# Cer 17:1;O2/18:0;O

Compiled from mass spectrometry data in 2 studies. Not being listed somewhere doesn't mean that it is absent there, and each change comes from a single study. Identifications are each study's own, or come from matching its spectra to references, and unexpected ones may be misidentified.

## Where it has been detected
  whole body (Haemonchus contortus); 1 study
  intestinal lumen (Homo sapiens); 1 study
  stool (Homo sapiens); 1 study